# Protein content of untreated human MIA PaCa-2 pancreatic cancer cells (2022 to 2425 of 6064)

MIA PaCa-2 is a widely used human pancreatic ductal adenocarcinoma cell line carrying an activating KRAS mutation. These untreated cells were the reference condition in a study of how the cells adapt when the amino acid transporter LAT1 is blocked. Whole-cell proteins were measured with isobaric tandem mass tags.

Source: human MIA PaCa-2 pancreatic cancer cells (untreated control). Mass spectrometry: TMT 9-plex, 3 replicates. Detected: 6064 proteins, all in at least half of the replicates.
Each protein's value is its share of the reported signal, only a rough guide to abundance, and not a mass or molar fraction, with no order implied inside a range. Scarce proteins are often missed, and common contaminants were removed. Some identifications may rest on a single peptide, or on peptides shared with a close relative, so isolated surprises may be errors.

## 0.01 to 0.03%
symbol,accession,description
AACS,Q86V21,Acetoacetyl-CoA synthetase
AAMP,Q13685,Angio-associated migratory cell protein
ACADSB,P45954,"Short/branched chain specific acyl-CoA dehydrogenase, mitochondrial"
ACAT2,Q9BWD1,"Acetyl-CoA acetyltransferase, cytosolic"
ACOT13,Q9NPJ3,Acyl-coenzyme A thioesterase 13
ADAM9,Q13443,Disintegrin and metalloproteinase domain-containing protein 9
AIDA,Q96BJ3,"Axin interactor, dorsalization-associated protein"
AIP,O00170,AH receptor-interacting protein
AKAP1,Q92667,"A-kinase anchor protein 1, mitochondrial"
AKAP8,O43823,A-kinase anchor protein 8
ANKHD1,Q8IWZ3,Ankyrin repeat and KH domain-containing protein 1
ANP32E,Q9BTT0,Acidic leucine-rich nuclear phosphoprotein 32 family member E
APOO,Q9BUR5,MICOS complex subunit MIC26
ARGLU1,Q9NWB6,Arginine and glutamate-rich protein 1
ARHGEF7,Q14155,Rho guanine nucleotide exchange factor 7
ARL3,P36405,ADP-ribosylation factor-like protein 3
ARL6IP4,Q66PJ3,ADP-ribosylation factor-like protein 6-interacting protein 4
ARPC1A,Q92747,Actin-related protein 2/3 complex subunit 1A
ASDURF,L0R819,ASNSD1 upstream open reading frame protein
ATAD1,Q8NBU5,Outer mitochondrial transmembrane helix translocase
ATF7IP,Q6VMQ6,Activating transcription factor 7-interacting protein 1
ATG4B,Q9Y4P1,Cysteine protease ATG4B
ATL2,Q8NHH9,Atlastin-2
ATP5ME,P56385,"ATP synthase F(0) complex subunit e, mitochondrial"
ATP5MG,O75964,"ATP synthase F(0) complex subunit g, mitochondrial"
ATP6V1D,Q9Y5K8,V-type proton ATPase subunit D
BAG5,Q9UL15,BAG family molecular chaperone regulator 5
BDH1,Q02338,"D-beta-hydroxybutyrate dehydrogenase, mitochondrial"
BICD2,Q8TD16,Protein bicaudal D homolog 2
BRD4,O60885,Bromodomain-containing protein 4
CAB39,Q9Y376,Calcium-binding protein 39
CALCOCO2,Q13137,Calcium-binding and coiled-coil domain-containing protein 2
CARS2,Q9HA77,"Probable cysteine--tRNA ligase, mitochondrial"
CCDC12,Q8WUD4,Coiled-coil domain-containing protein 12
CCDC97,Q96F63,Coiled-coil domain-containing protein 97
CCNB1,P14635,G2/mitotic-specific cyclin-B1
CD2AP,Q9Y5K6,CD2-associated protein
CDCA2,Q69YH5,Cell division cycle-associated protein 2
CEP131,Q9UPN4,Centrosomal protein of 131 kDa
CLIP2,Q9UDT6,CAP-Gly domain-containing linker protein 2
CMTR1,Q8N1G2,Cap-specific mRNA (nucleoside-2'-O-)-methyltransferase 1
COPS5,Q92905,COP9 signalosome complex subunit 5
COX15,Q7KZN9,Heme A synthase COX15
COX6B1,P14854,Cytochrome c oxidase subunit 6B1
COX7C,P15954,"Cytochrome c oxidase subunit 7C, mitochondrial"
CSTB,P04080,Cystatin-B
DAP3,P51398,Small ribosomal subunit protein mS29
DDI2,Q5TDH0,Protein DDI1 homolog 2
DDRGK1,Q96HY6,DDRGK domain-containing protein 1
DHCR24,Q15392,Delta(24)-sterol reductase
DHCR7,Q9UBM7,7-dehydrocholesterol reductase
DPH5,Q9H2P9,Diphthine methyl ester synthase
DTD1,Q8TEA8,D-aminoacyl-tRNA deacylase 1
DUT,P33316,"Deoxyuridine 5'-triphosphate nucleotidohydrolase, mitochondrial"
ECHDC1,Q9NTX5,Ethylmalonyl-CoA decarboxylase
EEF1E1,O43324,Eukaryotic translation elongation factor 1 epsilon-1
EIF2A,Q9BY44,Eukaryotic translation initiation factor 2A
ELOA,Q14241,Elongin-A
EPB41,P11171,Protein 4.1
EPS8,Q12929,Epidermal growth factor receptor kinase substrate 8
ERI3,O43414,ERI1 exoribonuclease 3
EXOC5,O00471,Exocyst complex component 5
EXOSC9,Q06265,Exosome complex component RRP45
FABP5,Q01469,Fatty acid-binding protein 5
FAHD1,Q6P587,"Oxaloacetate tautomerase FAHD1, mitochondrial"
FAM162A,Q96A26,Protein FAM162A
FAM98A,Q8NCA5,Protein FAM98A
FECH,P22830,"Ferrochelatase, mitochondrial"
FIP1L1,Q6UN15,Pre-mRNA 3'-end-processing factor FIP1
FKBP2,P26885,Peptidyl-prolyl cis-trans isomerase FKBP2
GABPA,Q06546,GA-binding protein alpha chain
GADD45GIP1,Q8TAE8,Large ribosomal subunit protein mL64
GAK,O14976,Cyclin-G-associated kinase
GALNT2,Q10471,Polypeptide N-acetylgalactosaminyltransferase 2
GCC1,Q96CN9,GRIP and coiled-coil domain-containing protein 1
GLA,P06280,Alpha-galactosidase A
GNAI2,P04899,Guanine nucleotide-binding protein G(i) subunit alpha-2
GNB1,P62873,Guanine nucleotide-binding protein G(I)/G(S)/G(T) subunit beta-1
GNG5,P63218,Guanine nucleotide-binding protein G(I)/G(S)/G(O) subunit gamma-5
GPAT3,Q53EU6,Glycerol-3-phosphate acyltransferase 3
GPATCH8,Q9UKJ3,G patch domain-containing protein 8
GRN,P28799,Progranulin
GTF2E2,P29084,Transcription initiation factor IIE subunit beta
GTF2H1,P32780,General transcription factor IIH subunit 1
GTF3C3,Q9Y5Q9,General transcription factor 3C polypeptide 3
GYS1,P13807,"Glycogen [starch] synthase, muscle"
H1-0,P07305,Histone H1.0
HEXIM1,O94992,Protein HEXIM1
HMOX1,P09601,Heme oxygenase 1
HOMER3,Q9NSC5,Homer protein homolog 3
HSPA13,P48723,Heat shock 70 kDa protein 13
HTT,P42858,Huntingtin
IKBKG,Q9Y6K9,NF-kappa-B essential modulator
ILVBL,A1L0T0,2-hydroxyacyl-CoA lyase 2
IMP3,Q9NV31,U3 small nucleolar ribonucleoprotein protein IMP3
IQGAP3,Q86VI3,Ras GTPase-activating-like protein IQGAP3
IRF3,Q14653,Interferon regulatory factor 3
IST1,P53990,IST1 homolog
ISYNA1,Q9NPH2,Inositol-3-phosphate synthase 1
IWS1,Q96ST2,Protein IWS1 homolog
JMJD6,Q6NYC1,Bifunctional arginine demethylase and lysyl-hydroxylase JMJD6
KIDINS220,Q9ULH0,Kinase D-interacting substrate of 220 kDa
KIF14,Q15058,Kinesin-like protein KIF14
KIF2C,Q99661,Kinesin-like protein KIF2C
LARP4,Q71RC2,La-related protein 4
LBR,Q14739,Delta(14)-sterol reductase LBR
LCLAT1,Q6UWP7,Lysocardiolipin acyltransferase 1
LDLR,P01130,Low-density lipoprotein receptor
LIG1,P18858,DNA ligase 1
LMAN2L,Q9H0V9,VIP36-like protein
LTN1,O94822,E3 ubiquitin-protein ligase listerin
LYPLA1,O75608,Acyl-protein thioesterase 1
MAK16,Q9BXY0,Protein MAK16 homolog
MAP1S,Q66K74,Microtubule-associated protein 1S
MBOAT7,Q96N66,Membrane-bound acylglycerophosphatidylinositol O-acyltransferase MBOAT7
MCRIP1,C9JLW8,Mapk-regulated corepressor-interacting protein 1
MEPCE,Q7L2J0,7SK snRNA methylphosphate capping enzyme
MFAP1,P55081,Microfibrillar-associated protein 1
MICU1,Q9BPX6,"Calcium uptake protein 1, mitochondrial"
MOB1B,Q7L9L4,MOB kinase activator 1B
MPST,P25325,3-mercaptopyruvate sulfurtransferase
MPZL1,O95297,Myelin protein zero-like protein 1
MRPL15,Q9P015,Large ribosomal subunit protein uL15m
MRPL4,Q9BYD3,Large ribosomal subunit protein uL4m
MRPL40,Q9NQ50,Large ribosomal subunit protein mL40
MRPL9,Q9BYD2,Large ribosomal subunit protein bL9m
MRPS26,Q9BYN8,Small ribosomal subunit protein mS26
MRPS30,Q9NP92,Large ribosomal subunit protein mL65
MT-CO2,P00403,Cytochrome c oxidase subunit 2
MTCH2,Q9Y6C9,Mitochondrial carrier homolog 2
MYG1,Q9HB07,MYG1 exonuclease
NCSTN,Q92542,Nicastrin
NDRG3,Q9UGV2,Protein NDRG3
NDUFB11,Q9NX14,"NADH dehydrogenase [ubiquinone] 1 beta subcomplex subunit 11, mitochondrial"
NDUFC2,O95298,NADH dehydrogenase [ubiquinone] 1 subunit C2
NDUFV2,P19404,"NADH dehydrogenase [ubiquinone] flavoprotein 2, mitochondrial"
NENF,Q9UMX5,Neudesin
NFU1,Q9UMS0,"NFU1 iron-sulfur cluster scaffold homolog, mitochondrial"
NGDN,Q8NEJ9,Neuroguidin
NIF3L1,Q9GZT8,NIF3-like protein 1
NIPBL,Q6KC79,Nipped-B-like protein
NOSIP,Q9Y314,Nitric oxide synthase-interacting protein
NSA2,O95478,Ribosome biogenesis protein NSA2 homolog
NSUN5,Q96P11,28S rRNA (cytosine-C(5))-methyltransferase
NUMB,P49757,Protein numb homolog
NVL,O15381,Nuclear valosin-containing protein-like
P4HA2,O15460,Prolyl 4-hydroxylase subunit alpha-2
PAK1IP1,Q9NWT1,p21-activated protein kinase-interacting protein 1
PANK4,Q9NVE7,4'-phosphopantetheine phosphatase
PARN,O95453,Poly(A)-specific ribonuclease PARN
PATL1,Q86TB9,Protein PAT1 homolog 1
PCDH1,Q08174,Protocadherin-1
PCYT2,Q99447,Ethanolamine-phosphate cytidylyltransferase
PDXDC1,Q6P996,Pyridoxal-dependent decarboxylase domain-containing protein 1
PELO,Q9BRX2,Protein pelota homolog
PEPD,P12955,Xaa-Pro dipeptidase
PFDN2,Q9UHV9,Prefoldin subunit 2
PHAX,Q9H814,Phosphorylated adapter RNA export protein
PIK3C3,Q8NEB9,Phosphatidylinositol 3-kinase catalytic subunit type 3
PITPNA,Q00169,Phosphatidylinositol transfer protein alpha isoform
PLCG1,P19174,"1-phosphatidylinositol 4,5-bisphosphate phosphodiesterase gamma-1"
PLIN2,Q99541,Perilipin-2
PML,P29590,Protein PML
PMVK,Q15126,Phosphomevalonate kinase
POLD2,P49005,DNA polymerase delta subunit 2
POLE3,Q9NRF9,DNA polymerase epsilon subunit 3
POLR2C,P19387,DNA-directed RNA polymerase II subunit RPB3
POLR2J,P52435,DNA-directed RNA polymerase II subunit RPB11-a
POP1,Q99575,Ribonucleases P/MRP protein subunit POP1
PPAN,Q9NQ55,Suppressor of SWI4 1 homolog
PPAT,Q06203,Amidophosphoribosyltransferase
PPP2CA,P67775,Serine/threonine-protein phosphatase 2A catalytic subunit alpha isoform
PPP2R5E,Q16537,Serine/threonine-protein phosphatase 2A 56 kDa regulatory subunit epsilon isoform
PPP4R3A,Q6IN85,Serine/threonine-protein phosphatase 4 regulatory subunit 3A
PRC1,O43663,Protein regulator of cytokinesis 1
PRIM2,P49643,DNA primase large subunit
PRNP,P04156,Major prion protein
PRORP,O15091,Mitochondrial ribonuclease P catalytic subunit
PRRC1,Q96M27,Protein PRRC1
PSMD8,P48556,26S proteasome non-ATPase regulatory subunit 8
PSME4,Q14997,Proteasome activator complex subunit 4
PTK7,Q13308,Inactive tyrosine-protein kinase 7
PTRH2,Q9Y3E5,"Peptidyl-tRNA hydrolase 2, mitochondrial"
PYM1,Q9BRP8,Partner of Y14 and mago
QKI,Q96PU8,KH domain-containing RNA-binding protein QKI
RAB13,P51153,Ras-related protein Rab-13
RAP1B,P61224,Ras-related protein Rap-1b
RBM12B,Q8IXT5,RNA-binding protein 12B
RBM19,Q9Y4C8,Probable RNA-binding protein 19
RBM22,Q9NW64,Pre-mRNA-splicing factor RBM22
RBM3,P98179,RNA-binding protein 3
RELA,Q04206,Transcription factor p65
REXO2,Q9Y3B8,"Oligoribonuclease, mitochondrial"
RGS10,O43665,Regulator of G-protein signaling 10
RIOK2,Q9BVS4,Serine/threonine-protein kinase RIO2
RNPS1,Q15287,RNA-binding protein with serine-rich domain 1
RPF2,Q9H7B2,Ribosome production factor 2 homolog
RPL29,P47914,Large ribosomal subunit protein eL29
SCYL1,Q96KG9,N-terminal kinase-like protein
SEC14L1,Q92503,SEC14-like protein 1
SEC23B,Q15437,Protein transport protein Sec23B
SF3B6,Q9Y3B4,Splicing factor 3B subunit 6
SH3GLB2,Q9NR46,Endophilin-B2
SLC12A9,Q9BXP2,Solute carrier family 12 member 9
SLC16A3,O15427,Monocarboxylate transporter 4
SLC25A11,Q02978,Mitochondrial 2-oxoglutarate/malate carrier protein
SLC29A1,Q99808,Equilibrative nucleoside transporter 1
SNAP29,O95721,Synaptosomal-associated protein 29
SNTB2,Q13425,Beta-2-syntrophin
SNX5,Q9Y5X3,Sorting nexin-5
SP100,P23497,Nuclear autoantigen Sp-100
SPR,P35270,Sepiapterin reductase
SRA1,Q9HD15,Steroid receptor RNA activator 1
SREK1,Q8WXA9,Splicing regulatory glutamine/lysine-rich protein 1
SRGAP2,O75044,SLIT-ROBO Rho GTPase-activating protein 2
TANGO6,Q9C0B7,Transport and Golgi organization protein 6 homolog
TBC1D15,Q8TC07,TBC1 domain family member 15
TCEAL4,Q96EI5,Transcription elongation factor A protein-like 4
THOC6,Q86W42,THO complex subunit 6
THUMPD1,Q9NXG2,THUMP domain-containing protein 1
TIA1,P31483,Cytotoxic granule associated RNA binding protein TIA1
TIPRL,O75663,TIP41-like protein
TMED4,Q7Z7H5,Transmembrane emp24 domain-containing protein 4
TMED7,Q9Y3B3,Transmembrane emp24 domain-containing protein 7
TMF1,P82094,TATA element modulatory factor
TMX2,Q9Y320,Thioredoxin-related transmembrane protein 2
TPM4,P67936,Tropomyosin alpha-4 chain
TPP1,O14773,Tripeptidyl-peptidase 1
TRIP10,Q15642,Cdc42-interacting protein 4
TRIP13,Q15645,Pachytene checkpoint protein 2 homolog
TTC19,Q6DKK2,"Tetratricopeptide repeat protein 19, mitochondrial"
TUBG1,P23258,Tubulin gamma-1 chain
TXNL4A,P83876,Thioredoxin-like protein 4A
TXNRD2,Q9NNW7,"Thioredoxin reductase 2, mitochondrial"
U2AF1,Q01081,Splicing factor U2AF 35 kDa subunit
UBAP2,Q5T6F2,Ubiquitin-associated protein 2
UBE4A,Q14139,Ubiquitin conjugation factor E4 A
UIMC1,Q96RL1,BRCA1-A complex subunit RAP80
UPF2,Q9HAU5,Regulator of nonsense transcripts 2
UPF3B,Q9BZI7,Regulator of nonsense transcripts 3B
USP13,Q92995,Ubiquitin carboxyl-terminal hydrolase 13
VIRMA,Q69YN4,Protein virilizer homolog
VPS4A,Q9UN37,Vacuolar protein sorting-associated protein 4A
VTA1,Q9NP79,Vacuolar protein sorting-associated protein VTA1 homolog
WDR74,Q6RFH5,WD repeat-containing protein 74
YAP1,P46937,Transcriptional coactivator YAP1

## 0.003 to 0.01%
gene,accession,name
ACAA1,P09110,"3-ketoacyl-CoA thiolase, peroxisomal"
ACAP2,Q15057,"Arf-GAP with coiled-coil, ANK repeat and PH domain-containing protein 2"
ACOT1,Q86TX2,Acyl-coenzyme A thioesterase 1
ADGRG6,Q86SQ4,Adhesion G-protein coupled receptor G6
AHCYL1,O43865,S-adenosylhomocysteine hydrolase-like protein 1
AKAP17A,Q02040,A-kinase anchor protein 17A
AKR7A2,O43488,Aflatoxin B1 aldehyde reductase member 2
ALDOC,P09972,Fructose-bisphosphate aldolase C
APIP,Q96GX9,Methylthioribulose-1-phosphate dehydratase
ARFGAP3,Q9NP61,ADP-ribosylation factor GTPase-activating protein 3
ARHGAP35,Q9NRY4,Rho GTPase-activating protein 35
ARPC5,O15511,Actin-related protein 2/3 complex subunit 5
BABAM1,Q9NWV8,BRISC and BRCA1-A complex member 1
CCS,O14618,Copper chaperone for superoxide dismutase
CD46,P15529,Membrane cofactor protein
CDC16,Q13042,Cell division cycle protein 16 homolog
CDC20,Q12834,Cell division cycle protein 20 homolog
CDKAL1,Q5VV42,Threonylcarbamoyladenosine tRNA methylthiotransferase
CENPV,Q7Z7K6,Centromere protein V
CEP55,Q53EZ4,Centrosomal protein of 55 kDa
CFAP298,P57076,Cilia- and flagella-associated protein 298
CHAF1A,Q13111,Chromatin assembly factor 1 subunit A
CHEK2,O96017,Serine/threonine-protein kinase Chk2
CISD1,Q9NZ45,CDGSH iron-sulfur domain-containing protein 1
CISD2,Q8N5K1,CDGSH iron-sulfur domain-containing protein 2
CLPP,Q16740,"ATP-dependent Clp protease proteolytic subunit, mitochondrial"
CNPY2,Q9Y2B0,Protein canopy homolog 2
CTDP1,Q9Y5B0,RNA polymerase II subunit A C-terminal domain phosphatase
CWC15,Q9P013,Spliceosome-associated protein CWC15 homolog
DAD1,P61803,Dolichyl-diphosphooligosaccharide--protein glycosyltransferase subunit DAD1
DDX20,Q9UHI6,Probable ATP-dependent RNA helicase DDX20
DEF6,Q9H4E7,Differentially expressed in FDCP 6 homolog
DHRS7B,Q6IAN0,Dehydrogenase/reductase SDR family member 7B
DNAJC3,Q13217,DnaJ homolog subfamily C member 3
DPM1,O60762,Dolichol-phosphate mannosyltransferase subunit 1
DPYD,Q12882,Dihydropyrimidine dehydrogenase [NADP(+)]
DRG2,P55039,Developmentally-regulated GTP-binding protein 2
EEFSEC,P57772,Selenocysteine-specific elongation factor
EIF2D,P41214,Eukaryotic translation initiation factor 2D
ELOC,Q15369,Elongin-C
EPS8L2,Q9H6S3,Epidermal growth factor receptor kinase substrate 8-like protein 2
EXOC3,O60645,Exocyst complex component 3
FANCI,Q9NVI1,Fanconi anemia group I protein
FAU,P62861,Ubiquitin-like FUBI-ribosomal protein eS30 fusion protein
FBXL18,Q96ME1,F-box/LRR-repeat protein 18
FOSL1,P15407,Fos-related antigen 1
FOXRED1,Q96CU9,FAD-dependent oxidoreductase domain-containing protein 1
GCLM,P48507,Glutamate--cysteine ligase regulatory subunit
GHITM,Q9H3K2,Growth hormone-inducible transmembrane protein
GLRX5,Q86SX6,"Glutaredoxin-related protein 5, mitochondrial"
GLYR1,Q49A26,Cytokine-like nuclear factor N-PAC
GUSB,P08236,Beta-glucuronidase
IMPDH1,P20839,Inosine-5'-monophosphate dehydrogenase 1
INTS14,Q96SY0,Integrator complex subunit 14
INTS4,Q96HW7,Integrator complex subunit 4
ISY1,Q9ULR0,Pre-mRNA-splicing factor ISY1 homolog
KAT8,Q9H7Z6,Histone acetyltransferase KAT8
KGD4,P82909,Alpha-ketoglutarate dehydrogenase component 4
LOXL2,Q9Y4K0,Lysyl oxidase homolog 2
LRRFIP2,Q9Y608,Leucine-rich repeat flightless-interacting protein 2
LSM12,Q3MHD2,Protein LSM12
LSM4,Q9Y4Z0,U6 snRNA-associated Sm-like protein LSm4
MAD2L1,Q13257,Mitotic spindle assembly checkpoint protein MAD2A
MDC1,Q14676,Mediator of DNA damage checkpoint protein 1
MELTF,P08582,Melanotransferrin
MGMT,P16455,Methylated-DNA--protein-cysteine methyltransferase
MICOS13,Q5XKP0,MICOS complex subunit MIC13
MLLT1,Q03111,Protein ENL
MRPL24,Q96A35,Large ribosomal subunit protein uL24m
MRPL38,Q96DV4,Large ribosomal subunit protein mL38
MRPL58,Q14197,Large ribosomal subunit protein mL62
MRPS17,Q9Y2R5,Small ribosomal subunit protein uS17m
MTX1,Q13505,Metaxin-1
MYCBP,Q99417,c-Myc-binding protein
MYL12B,O14950,Myosin regulatory light chain 12B
MYOM1,P52179,Myomesin-1
NACC1,Q96RE7,Nucleus accumbens-associated protein 1
NDC1,Q9BTX1,Nucleoporin NDC1
NDUFA4,O00483,Cytochrome c oxidase subunit NDUFA4
NDUFAF7,Q7L592,"Protein arginine methyltransferase NDUFAF7, mitochondrial"
NECAP2,Q9NVZ3,Adaptin ear-binding coat-associated protein 2
NHP2,Q9NX24,H/ACA ribonucleoprotein complex subunit 2
NOP9,Q86U38,Nucleolar protein 9
NPM3,O75607,Nucleoplasmin-3
NUDT1,P36639,Oxidized purine nucleoside triphosphate hydrolase
NUP58,Q9BVL2,Nucleoporin p58/p45
PAFAH1B3,Q15102,Platelet-activating factor acetylhydrolase IB subunit alpha1
PAIP1,Q9H074,Polyadenylate-binding protein-interacting protein 1
PBRM1,Q86U86,Protein polybromo-1
PDIA5,Q14554,Protein disulfide-isomerase A5
PEA15,Q15121,Astrocytic phosphoprotein PEA-15
PIN1,Q13526,Peptidyl-prolyl cis-trans isomerase NIMA-interacting 1
PINX1,Q96BK5,PIN2/TERF1-interacting telomerase inhibitor 1
PLBD2,Q8NHP8,Putative phospholipase B-like 2
PNISR,Q8TF01,Arginine/serine-rich protein PNISR
POFUT2,Q9Y2G5,GDP-fucose protein O-fucosyltransferase 2
POLA1,P09884,DNA polymerase alpha catalytic subunit
POLR2H,P52434,"DNA-directed RNA polymerases I, II, and III subunit RPABC3"
PPFIA1,Q13136,Liprin-alpha-1
PPP1CC,P36873,Serine/threonine-protein phosphatase PP1-gamma catalytic subunit
PPP1R8,Q12972,Nuclear inhibitor of protein phosphatase 1
PPP4R1,Q8TF05,Serine/threonine-protein phosphatase 4 regulatory subunit 1
PREB,Q9HCU5,Guanine nucleotide-exchange factor SEC12
PSPH,P78330,Phosphoserine phosphatase
PTBP3,O95758,Polypyrimidine tract-binding protein 3
PTPN12,Q05209,Tyrosine-protein phosphatase non-receptor type 12
PTPRA,P18433,Receptor-type tyrosine-protein phosphatase alpha
PTTG1IP,P53801,Pituitary tumor-transforming gene 1 protein-interacting protein
QSOX2,Q6ZRP7,Sulfhydryl oxidase 2
QTRT1,Q9BXR0,Queuine tRNA-ribosyltransferase catalytic subunit 1
RAB34,Q9BZG1,Ras-related protein Rab-34
RALB,P11234,Ras-related protein Ral-B
RCL1,Q9Y2P8,RNA 3'-terminal phosphate cyclase-like protein
RELCH,Q9P260,RAB11-binding protein RELCH
REXO4,Q9GZR2,RNA exonuclease 4
RPL36A,P83881,Large ribosomal subunit protein eL42
RPRD2,Q5VT52,Regulation of nuclear pre-mRNA domain-containing protein 2
SAAL1,Q96ER3,Protein SAAL1
SCO1,O75880,"Protein SCO1 homolog, mitochondrial"
SEC61B,P60468,Protein transport protein Sec61 subunit beta
SEC62,Q99442,Translocation protein SEC62
SEPHS1,P49903,"Selenide, water dikinase 1"
SHMT1,P34896,"Serine hydroxymethyltransferase, cytosolic"
SIRT1,Q96EB6,NAD-dependent protein deacetylase sirtuin-1
SLC27A4,Q6P1M0,Long-chain fatty acid transport protein 4
SLC2A1,P11166,"Solute carrier family 2, facilitated glucose transporter member 1"
SLC39A14,Q15043,Metal cation symporter ZIP14
SOAT1,P35610,Sterol O-acyltransferase 1
SPC24,Q8NBT2,Kinetochore protein Spc24
SPEN,Q96T58,Msx2-interacting protein
STAM,Q92783,Signal transducing adapter molecule 1
STRBP,Q96SI9,Spermatid perinuclear RNA-binding protein
STRN,O43815,Striatin
STXBP1,P61764,Syntaxin-binding protein 1
SUMF2,Q8NBJ7,Inactive C-alpha-formylglycine-generating enzyme 2
SURF4,O15260,Surfeit locus protein 4
SURF6,O75683,Surfeit locus protein 6
SYT1,P21579,Synaptotagmin-1
TAF7,Q15545,Transcription initiation factor TFIID subunit 7
TERF2,Q15554,Telomeric repeat-binding factor 2
TFIP11,Q9UBB9,Tuftelin-interacting protein 11
THNSL1,Q8IYQ7,Threonine synthase-like 1
THOC7,Q6I9Y2,THO complex subunit 7
TM9SF2,Q99805,Transmembrane 9 superfamily member 2
TRIR,Q9BQ61,Telomerase RNA component interacting RNase
TRMT1,Q9NXH9,tRNA (guanine(26)-N(2))-dimethyltransferase
TRMT6,Q9UJA5,tRNA (adenine(58)-N(1))-methyltransferase non-catalytic subunit TRM6
TSG101,Q99816,Tumor susceptibility gene 101 protein
UBE3A,Q05086,Ubiquitin-protein ligase E3A
UBQLN2,Q9UHD9,Ubiquilin-2
UHRF1,Q96T88,E3 ubiquitin-protein ligase UHRF1
UQCRH,P07919,"Cytochrome b-c1 complex subunit 6, mitochondrial"
VPS16,Q9H269,Vacuolar protein sorting-associated protein 16 homolog
VRK2,Q86Y07,Serine/threonine-protein kinase VRK2
WDR77,Q9BQA1,Methylosome protein WDR77
XPNPEP3,Q9NQH7,Xaa-Pro aminopeptidase 3
XPO4,Q9C0E2,Exportin-4
XRCC1,P18887,DNA repair protein XRCC1